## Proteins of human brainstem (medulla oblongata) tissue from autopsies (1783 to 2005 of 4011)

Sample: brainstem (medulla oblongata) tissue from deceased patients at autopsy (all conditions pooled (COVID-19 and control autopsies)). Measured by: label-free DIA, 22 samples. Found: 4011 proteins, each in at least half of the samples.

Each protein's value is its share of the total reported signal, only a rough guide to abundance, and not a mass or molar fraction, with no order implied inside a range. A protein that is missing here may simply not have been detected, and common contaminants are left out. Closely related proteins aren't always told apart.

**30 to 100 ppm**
{"symbol": "ABCB7", "description": "Iron-sulfur clusters transporter ABCB7, mitochondrial"}
{"symbol": "ADCYAP1R1", "description": "Pituitary adenylate cyclase-activating polypeptide type I receptor"}
{"symbol": "AGA", "description": "N(4)-(beta-N-acetylglucosaminyl)-L-asparaginase"}
{"symbol": "AMDHD2", "description": "N-acetylglucosamine-6-phosphate deacetylase"}
{"symbol": "ANK1", "description": "Ankyrin-1"}
{"symbol": "APCS", "description": "Serum amyloid P-component"}
{"symbol": "C11orf54", "description": "Ester hydrolase C11orf54"}
{"symbol": "CA14", "description": "Carbonic anhydrase 14"}
{"symbol": "CD151", "description": "CD151 antigen"}
{"symbol": "COQ10B", "description": "Coenzyme Q-binding protein COQ10 homolog B, mitochondrial"}
{"symbol": "CPE", "description": "Carboxypeptidase E"}
{"symbol": "DCAKD", "description": "Dephospho-CoA kinase domain-containing protein"}
{"symbol": "DLG2", "description": "Disks large homolog 2"}
{"symbol": "DMTN", "description": "Dematin"}
{"symbol": "DTNA", "description": "Dystrobrevin alpha"}
{"symbol": "FCER1G", "description": "High affinity immunoglobulin epsilon receptor subunit gamma"}
{"symbol": "GC", "description": "Vitamin D-binding protein"}
{"symbol": "GSDME", "description": "Gasdermin-E"}
{"symbol": "HMOX2", "description": "Heme oxygenase 2"}
{"symbol": "HNRNPUL2", "description": "Heterogeneous nuclear ribonucleoprotein U-like protein 2"}
{"symbol": "HSPBP1", "description": "Hsp70-binding protein 1"}
{"symbol": "HVCN1", "description": "Voltage-gated hydrogen channel 1"}
{"symbol": "IFIT1", "description": "Antiviral innate immune response effector IFIT1"}
{"symbol": "KIF1C/KIF1B/KIF1A", "description": "Kinesin-like protein KIF1C"}
{"symbol": "LNPK", "description": "Endoplasmic reticulum junction formation protein lunapark"}
{"symbol": "MAPRE1", "description": "Microtubule-associated protein RP/EB family member 1"}
{"symbol": "MTCL3", "description": "Microtubule cross-linking factor 3"}
{"symbol": "MYO1C", "description": "Unconventional myosin-Ic"}
{"symbol": "OGA", "description": "Protein O-GlcNAcase"}
{"symbol": "PPP1CA", "description": "Serine/threonine-protein phosphatase PP1-alpha catalytic subunit"}
{"symbol": "PTDSS2", "description": "Phosphatidylserine synthase 2"}
{"symbol": "RAB12", "description": "Ras-related protein Rab-12"}
{"symbol": "RENBP", "description": "N-acylglucosamine 2-epimerase"}
{"symbol": "RO60", "description": "RNA-binding protein RO60"}
{"symbol": "RPS27A", "description": "Ubiquitin-ribosomal protein eS31 fusion protein"}
{"symbol": "RUSF1", "description": "RUS family member 1"}
{"symbol": "SEMA7A", "description": "Semaphorin-7A"}
{"symbol": "SLC25A23", "description": "Mitochondrial adenyl nucleotide antiporter SLC25A23"}
{"symbol": "SNRPD2", "description": "Small nuclear ribonucleoprotein Sm D2"}
{"symbol": "SPART", "description": "Spartin"}
{"symbol": "TARDBP", "description": "TAR DNA-binding protein 43"}
{"symbol": "TBCC", "description": "Tubulin-specific chaperone C"}
{"symbol": "TGFBI", "description": "Transforming growth factor-beta-induced protein ig-h3"}
{"symbol": "TIMM22", "description": "Mitochondrial import inner membrane translocase subunit Tim22"}
{"symbol": "TKFC", "description": "Triokinase/FMN cyclase"}
{"symbol": "TMLHE", "description": "Trimethyllysine dioxygenase, mitochondrial"}
{"symbol": "TRAPPC4", "description": "Trafficking protein particle complex subunit 4"}
{"symbol": "TRAPPC5", "description": "Trafficking protein particle complex subunit 5"}
{"symbol": "TSNAX", "description": "Translin-associated protein X"}
{"symbol": "UBXN6", "description": "UBX domain-containing protein 6"}
{"symbol": "VTA1", "description": "Vacuolar protein sorting-associated protein VTA1 homolog"}

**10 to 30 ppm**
{"symbol": "ABCA2", "protein": "ATP-binding cassette sub-family A member 2"}
{"symbol": "ACAD8", "protein": "Isobutyryl-CoA dehydrogenase, mitochondrial"}
{"symbol": "ACSL3", "protein": "Fatty acid CoA ligase Acsl3"}
{"symbol": "ACY1", "protein": "Aminoacylase-1"}
{"symbol": "ADH1B/ADH1A", "protein": "All-trans-retinol dehydrogenase [NAD(+)] ADH1B"}
{"symbol": "AGPAT1", "protein": "1-acyl-sn-glycerol-3-phosphate acyltransferase alpha"}
{"symbol": "ANKRD29", "protein": "Ankyrin repeat domain-containing protein 29"}
{"symbol": "AP3S1", "protein": "AP-3 complex subunit sigma-1"}
{"symbol": "APOB", "protein": "Apolipoprotein B-100"}
{"symbol": "APOL2", "protein": "Apolipoprotein L2"}
{"symbol": "ASL", "protein": "Argininosuccinate lyase"}
{"symbol": "ATG4B", "protein": "Cysteine protease ATG4B"}
{"symbol": "BCKDHA", "protein": "2-oxoisovalerate dehydrogenase subunit alpha, mitochondrial"}
{"symbol": "BOLA2", "protein": "BolA-like protein 2"}
{"symbol": "BRI3BP", "protein": "BRI3-binding protein"}
{"symbol": "C1QB", "protein": "Complement C1q subcomponent subunit B"}
{"symbol": "CADM1", "protein": "Cell adhesion molecule 1"}
{"symbol": "CALD1", "protein": "Caldesmon"}
{"symbol": "CBR4", "protein": "3-oxoacyl-[acyl-carrier-protein] reductase"}
{"symbol": "CCDC25", "protein": "Coiled-coil domain-containing protein 25"}
{"symbol": "CDK18", "protein": "Cyclin-dependent kinase 18"}
{"symbol": "CLASP1", "protein": "CLIP-associating protein 1"}
{"symbol": "CLINT1", "protein": "Clathrin interactor 1"}
{"symbol": "CLPB", "protein": "Mitochondrial disaggregase"}
{"symbol": "CLTB", "protein": "Clathrin light chain B"}
{"symbol": "CNDP1", "protein": "Beta-Ala-His dipeptidase"}
{"symbol": "COL12A1", "protein": "Collagen alpha-1(XII) chain"}
{"symbol": "COX20", "protein": "Cytochrome c oxidase assembly protein COX20, mitochondrial"}
{"symbol": "CPVL", "protein": "Probable serine carboxypeptidase CPVL"}
{"symbol": "CRBN", "protein": "Protein cereblon"}
{"symbol": "CRKL", "protein": "Crk-like protein"}
{"symbol": "CSK", "protein": "Tyrosine-protein kinase CSK"}
{"symbol": "CUL1", "protein": "Cullin-1"}
{"symbol": "DARS2", "protein": "Aspartate--tRNA ligase, mitochondrial"}
{"symbol": "DCN", "protein": "Decorin"}
{"symbol": "DCTN5", "protein": "Dynactin subunit 5"}
{"symbol": "DDRGK1", "protein": "DDRGK domain-containing protein 1"}
{"symbol": "DIP2C", "protein": "Disco-interacting protein 2 homolog C"}
{"symbol": "DKK3", "protein": "Dickkopf-related protein 3"}
{"symbol": "DLG4", "protein": "Disks large homolog 4"}
{"symbol": "DPM1", "protein": "Dolichol-phosphate mannosyltransferase subunit 1"}
{"symbol": "DYNLT3", "protein": "Dynein light chain Tctex-type 3"}
{"symbol": "EEA1", "protein": "Early endosome antigen 1"}
{"symbol": "EIF2S2", "protein": "Eukaryotic translation initiation factor 2 subunit 2"}
{"symbol": "EIF3A", "protein": "Eukaryotic translation initiation factor 3 subunit A"}
{"symbol": "EIF3C", "protein": "Eukaryotic translation initiation factor 3 subunit C"}
{"symbol": "EIF4A3", "protein": "Eukaryotic initiation factor 4A-III"}
{"symbol": "EIPR1", "protein": "EARP and GARP complex-interacting protein 1"}
{"symbol": "ELMO1", "protein": "Engulfment and cell motility protein 1"}
{"symbol": "EMC2", "protein": "ER membrane protein complex subunit 2"}
{"symbol": "ERGIC1", "protein": "Endoplasmic reticulum-Golgi intermediate compartment protein 1"}
{"symbol": "EXOC4", "protein": "Exocyst complex component 4"}
{"symbol": "FABP6", "protein": "Gastrotropin"}
{"symbol": "FAHD1", "protein": "Oxaloacetate tautomerase FAHD1, mitochondrial"}
{"symbol": "FN1", "protein": "Fibronectin"}
{"symbol": "FN3KRP", "protein": "Ketosamine-3-kinase"}
{"symbol": "FOLH1", "protein": "Glutamate carboxypeptidase 2"}
{"symbol": "GFM1", "protein": "Elongation factor G, mitochondrial"}
{"symbol": "GGH", "protein": "Gamma-glutamyl hydrolase"}
{"symbol": "GGT1", "protein": "Glutathione hydrolase 1 proenzyme"}
{"symbol": "GLG1", "protein": "Golgi apparatus protein 1"}
{"symbol": "GMPPA", "protein": "Mannose-1-phosphate guanylyltransferase regulatory subunit alpha"}
{"symbol": "GNA12", "protein": "Guanine nucleotide-binding protein subunit alpha-12"}
{"symbol": "GOLGA7", "protein": "Golgin subfamily A member 7"}
{"symbol": "GPAA1", "protein": "GPI-anchor transamidase component GPAA1"}
{"symbol": "GPHN", "protein": "Gephyrin"}
{"symbol": "GPRC5B", "protein": "G-protein coupled receptor family C group 5 member B"}
{"symbol": "GUCY1B1", "protein": "Guanylate cyclase soluble subunit beta-1"}
{"symbol": "H1-10", "protein": "Histone H1.10"}
{"symbol": "HAPLN4", "protein": "Hyaluronan and proteoglycan link protein 4"}
{"symbol": "HBS1L", "protein": "HBS1-like protein"}
{"symbol": "HEBP2", "protein": "Heme-binding protein 2"}
{"symbol": "HMGCS1", "protein": "Hydroxymethylglutaryl-CoA synthase, cytoplasmic"}
{"symbol": "HNRNPDL", "protein": "Heterogeneous nuclear ribonucleoprotein D-like"}
{"symbol": "HNRNPL", "protein": "Heterogeneous nuclear ribonucleoprotein L"}
{"symbol": "HTATIP2", "protein": "Protein HTATIP2"}
{"symbol": "HTRA2", "protein": "Serine protease HTRA2, mitochondrial"}
{"symbol": "IFIT5", "protein": "Interferon-induced protein with tetratricopeptide repeats 5"}
{"symbol": "ITGA7", "protein": "Integrin alpha-7"}
{"symbol": "KIF1A", "protein": "Kinesin-like protein KIF1A"}
{"symbol": "KIFBP", "protein": "KIF-binding protein"}
{"symbol": "L3HYPDH", "protein": "Trans-3-hydroxy-L-proline dehydratase"}
{"symbol": "LAMP5", "protein": "Lysosome-associated membrane glycoprotein 5"}
{"symbol": "LIN7A/LIN7C", "protein": "Protein lin-7 homolog A"}
{"symbol": "LPCAT2", "protein": "Lysophosphatidylcholine acyltransferase 2"}
{"symbol": "LPP", "protein": "Lipoma-preferred partner"}
{"symbol": "LSM8", "protein": "U6 snRNA-associated Sm-like protein LSm8"}
{"symbol": "M6PR", "protein": "Cation-dependent mannose-6-phosphate receptor"}
{"symbol": "MAP1LC3A", "protein": "Microtubule-associated protein 1 light chain 3 alpha"}
{"symbol": "MAP7D1", "protein": "MAP7 domain-containing protein 1"}
{"symbol": "MAPK9/MAPK10", "protein": "Mitogen-activated protein kinase 9"}
{"symbol": "MINDY1", "protein": "Ubiquitin carboxyl-terminal hydrolase MINDY-1"}
{"symbol": "MMUT", "protein": "Methylmalonyl-CoA mutase, mitochondrial"}
{"symbol": "MT-CO3", "protein": "Cytochrome c oxidase subunit 3"}
{"symbol": "MTARC2", "protein": "Mitochondrial amidoxime reducing component 2"}
{"symbol": "MYO18A", "protein": "Unconventional myosin-XVIIIa"}
{"symbol": "NDUFAF3", "protein": "NADH dehydrogenase [ubiquinone] 1 alpha subcomplex assembly factor 3"}
{"symbol": "NDUFS5", "protein": "NADH dehydrogenase [ubiquinone] iron-sulfur protein 5"}
{"symbol": "NECTIN1", "protein": "Nectin-1"}
{"symbol": "NES", "protein": "Nestin"}
{"symbol": "NSFL1C", "protein": "NSFL1 cofactor p47"}
{"symbol": "NUDCD2", "protein": "NudC domain-containing protein 2"}
{"symbol": "NUDT14", "protein": "Uridine diphosphate glucose pyrophosphatase NUDT14"}
{"symbol": "NUDT2", "protein": "Bis(5'-nucleosyl)-tetraphosphatase [asymmetrical]"}
{"symbol": "NUP93", "protein": "Nuclear pore complex protein Nup93"}
{"symbol": "OSGEP", "protein": "tRNA N6-adenosine threonylcarbamoyltransferase"}
{"symbol": "OTUD7B", "protein": "OTU domain-containing protein 7B"}
{"symbol": "OXSR1", "protein": "Serine/threonine-protein kinase OSR1"}
{"symbol": "PACS1", "protein": "Phosphofurin acidic cluster sorting protein 1"}
{"symbol": "PCSK1N", "protein": "ProSAAS"}
{"symbol": "PDE12", "protein": "2',5'-phosphodiesterase 12"}
{"symbol": "PFDN2", "protein": "Prefoldin subunit 2"}
{"symbol": "PHPT1", "protein": "14 kDa phosphohistidine phosphatase"}
{"symbol": "PI4KA", "protein": "Phosphatidylinositol 4-kinase alpha"}
{"symbol": "PIP4K2B", "protein": "Phosphatidylinositol 5-phosphate 4-kinase type-2 beta"}
{"symbol": "PLAA", "protein": "Phospholipase A-2-activating protein"}
{"symbol": "PLXNB1", "protein": "Plexin-B1"}
{"symbol": "PLXNB2", "protein": "Plexin-B2"}
{"symbol": "PNPLA8", "protein": "Calcium-independent phospholipase A2-gamma"}
{"symbol": "PNPT1", "protein": "Polyribonucleotide nucleotidyltransferase 1, mitochondrial"}
{"symbol": "POMGNT2", "protein": "Protein O-linked-mannose beta-1,4-N-acetylglucosaminyltransferase 2"}
{"symbol": "PPM1F", "protein": "Protein phosphatase 1F"}
{"symbol": "PPOX", "protein": "Protoporphyrinogen oxidase"}
{"symbol": "PRKAG1", "protein": "5'-AMP-activated protein kinase subunit gamma-1"}
{"symbol": "PSMB8", "protein": "Proteasome subunit beta type-8"}
{"symbol": "PSMD6", "protein": "26S proteasome non-ATPase regulatory subunit 6"}
{"symbol": "RAB2B", "protein": "Ras-related protein Rab-2B"}
{"symbol": "RAB3GAP2", "protein": "Rab3 GTPase-activating protein non-catalytic subunit"}
{"symbol": "RABGGTB", "protein": "Geranylgeranyl transferase type-2 subunit beta"}
{"symbol": "RALY", "protein": "RNA-binding protein Raly"}
{"symbol": "RAP2C", "protein": "Ras-related protein Rap-2c"}
{"symbol": "REEP2", "protein": "Receptor expression-enhancing protein 2"}
{"symbol": "RNPEP", "protein": "Aminopeptidase B"}
{"symbol": "RPL21", "protein": "Large ribosomal subunit protein eL21"}
{"symbol": "RPS19", "protein": "Small ribosomal subunit protein eS19"}
{"symbol": "RPS21", "protein": "Small ribosomal subunit protein eS21"}
{"symbol": "RRAGC", "protein": "Ras-related GTP-binding protein C"}
{"symbol": "SAMHD1", "protein": "Deoxynucleoside triphosphate triphosphohydrolase SAMHD1"}
{"symbol": "SARS2", "protein": "Serine--tRNA ligase, mitochondrial"}
{"symbol": "SCAMP1", "protein": "Secretory carrier-associated membrane protein 1"}
{"symbol": "SCAMP3", "protein": "Secretory carrier-associated membrane protein 3"}
{"symbol": "SCG2", "protein": "Secretogranin-2"}
{"symbol": "SDCBP", "protein": "Syntenin-1"}
{"symbol": "SEC24C", "protein": "Protein transport protein Sec24C"}
{"symbol": "SEC62", "protein": "Translocation protein SEC62"}
{"symbol": "SETD7", "protein": "Histone-lysine N-methyltransferase SETD7"}
{"symbol": "SH3PXD2B/SH3PXD2A", "protein": "SH3 and PX domain-containing protein 2B"}
{"symbol": "SLC24A2", "protein": "Sodium/potassium/calcium exchanger 2"}
{"symbol": "SLC6A17", "protein": "Sodium-dependent neutral amino acid transporter SLC6A17"}
{"symbol": "SLC7A10", "protein": "Asc-type amino acid transporter 1"}
{"symbol": "SNRNP70", "protein": "U1 small nuclear ribonucleoprotein 70 kDa"}
{"symbol": "SNX9", "protein": "Sorting nexin-9"}
{"symbol": "SPCS2", "protein": "Signal peptidase complex subunit 2"}
{"symbol": "SPR", "protein": "Sepiapterin reductase"}
{"symbol": "SPRYD4", "protein": "SPRY domain-containing protein 4"}
{"symbol": "SQOR", "protein": "Sulfide:quinone oxidoreductase, mitochondrial"}
{"symbol": "STEAP3", "protein": "Metalloreductase STEAP3"}
{"symbol": "STX1A", "protein": "Syntaxin-1A"}
{"symbol": "TBC1D24", "protein": "TBC1 domain family member 24"}
{"symbol": "TIGAR", "protein": "Fructose-2,6-bisphosphatase TIGAR"}
{"symbol": "TM7SF2", "protein": "Delta(14)-sterol reductase TM7SF2"}
{"symbol": "TPRG1L", "protein": "Tumor protein p63-regulated gene 1-like protein"}
{"symbol": "TRAPPC1", "protein": "Trafficking protein particle complex subunit 1"}
{"symbol": "TSPAN8", "protein": "Tetraspanin-8"}
{"symbol": "UBE2Z", "protein": "Ubiquitin-conjugating enzyme E2 Z"}
{"symbol": "UBE4A", "protein": "Ubiquitin conjugation factor E4 A"}
{"symbol": "VPS13A", "protein": "Intermembrane lipid transfer protein VPS13A"}
{"symbol": "VPS13C", "protein": "Intermembrane lipid transfer protein VPS13C"}
{"symbol": "WASHC5", "protein": "WASH complex subunit 5"}
{"symbol": "WDR44", "protein": "WD repeat-containing protein 44"}
{"symbol": "WDR45B", "protein": "WD repeat domain phosphoinositide-interacting protein 3"}
{"symbol": "WFS1", "protein": "Wolframin"}